## RFA2, Replication factor A protein 2, Saccharomyces cerevisiae [P26754]

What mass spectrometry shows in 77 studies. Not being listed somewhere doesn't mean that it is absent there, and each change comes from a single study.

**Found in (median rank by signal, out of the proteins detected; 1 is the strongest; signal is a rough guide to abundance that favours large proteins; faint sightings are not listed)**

meiotic cells; rank 640 of 2600 (1 study)
cultured cells; rank 1100 of 3200 (65 studies, middle half 880 to 1400)
colonies; rank 1300 of 2500 (1 study)

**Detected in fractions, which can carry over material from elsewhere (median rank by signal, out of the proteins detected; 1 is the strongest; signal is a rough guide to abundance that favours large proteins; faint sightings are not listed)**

cultured cells, nucleus; rank 610 of 3300 (1 study)
cultured cells, soluble fraction; rank 600 of 2700 (1 study)
cultured cells, chromatin; rank 1100 of 4300 (2 studies, 1000 to 1100)

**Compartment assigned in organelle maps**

nucleus; yeast cells

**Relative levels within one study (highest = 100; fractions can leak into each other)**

fractions of cultured cells: 50 kDa filter retentate 100, 100 kDa filter retentate 87, 30 kDa filter retentate 46

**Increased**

Saccharomyces cerevisiae cells | Hsf1 depletion with Msn2/Msn4 deletion vs wild type, at 37 °C for 60 min | 4.4-fold (n=3)
diploid SK1 budding yeast cells | 5 h vs 0 h in sporulation medium | 1.8-fold (n=3)
diploid SK1 budding yeast cells | 10 h vs 0 h in sporulation medium | 2.2-fold (n=3)

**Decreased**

chromatin fraction of alpha-factor G1-arrested Saccharomyces cerevisiae cells | Zeocin vs untreated, in wild-type cells | 2.4-fold (n=3)

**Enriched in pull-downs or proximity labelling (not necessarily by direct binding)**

pull-downs with DNA baits from soluble protein extracts of telomerase-negative (tlc1) Saccharomyces cerevisiae cells at senescence | telomeric DNA bait vs control DNA bait pull-down | 24-fold (n=4)
TAP-tag purifications from Saccharomyces cerevisiae cells vs total protein extract of Saccharomyces cerevisiae cells | Lsm7-TAP pull-down vs total extract | quantified only in Lsm7 pull-down (n=3)
anti-GFP pull-downs from Saccharomyces cerevisiae cells | GFP-Psf2 pull-down vs untagged control, S phase | quantified only in S phase GFP-Psf2 (n=3)
anti-GFP pull-downs from Saccharomyces cerevisiae cells | GFP-Psf2 pull-down vs untagged control, hydroxyurea-arrested S phase | 3-fold (n=3)
GFP-Trap pull-downs from baker's yeast cells | Pwp2-GFP pull-down vs GFP alone, both with b2-DHFR clogger induced | quantified only in Pwp2 clogger (n=4)

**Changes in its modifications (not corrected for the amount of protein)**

S11 phosphorylation (P26754): Saccharomyces cerevisiae wild-type cells grown in synthetic dextrose complete medium | nitrogen starvation vs exponential growth, wild type | 2.3-fold lower (n=6)
S122 phosphorylation (P26754): W303 Saccharomyces cerevisiae cells synchronized in G1 with alpha factor and released | nocodazole mitotic arrest (90 min) vs early S-phase (30 min) after release from G1 | 1.5-fold higher (n=3)
S122 phosphorylation (P26754): Saccharomyces cerevisiae BY4741 cells | starvation vs exponential growth | 9.1-fold lower (n=2)
T3 phosphorylation (P26754): Saccharomyces cerevisiae wild-type cells grown in synthetic dextrose complete medium | nitrogen starvation vs exponential growth, wild type | 2.1-fold lower (n=6)